Equus caballus DUT deoxyuridine triphosphatase

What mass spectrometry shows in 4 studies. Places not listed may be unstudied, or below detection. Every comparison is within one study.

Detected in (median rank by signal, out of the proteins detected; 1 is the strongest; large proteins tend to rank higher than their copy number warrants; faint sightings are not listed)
- left atrium: #2100 of 3500 (2 studies, 1500 to 2700)
- articular cartilage: #2100 of 3000 (1 study)
- superficial digital flexor tendon: #2900 of 4600 (1 study)
- left ventricle: #3000 of 4500 (1 study)
- right ventricle: #3000 of 4600 (1 study)
- right atrium: #3100 of 4800 (1 study)